# Macaca mulatta MTCH2 Mitochondrial carrier homolog 2

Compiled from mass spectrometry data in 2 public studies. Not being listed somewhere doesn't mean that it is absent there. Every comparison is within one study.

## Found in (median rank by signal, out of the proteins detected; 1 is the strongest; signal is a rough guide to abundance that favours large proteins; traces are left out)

hippocampus | #580 of 5800 (1 study)
cecum | #820 of 6500 (1 study)
primary visual cortex | #390 of 1200 (1 study)
ileocecum | #1000 of 5300 (1 study)
entorhinal cortex | #580 of 1300 (1 study)
lung | #1300 of 6200 (1 study)
dorsolateral prefrontal cortex | #570 of 1100 (1 study)
skin of back | #1500 of 5300 (1 study)
aortic arch | #1400 of 4800 (1 study)
femoral vein | #1500 of 3300 (1 study)
kidney | #2400 of 5900 (1 study)
liver | #2400 of 4900 (1 study)
adrenal gland | #3800 of 7100 (1 study)
duodenum | #3900 of 5900 (1 study)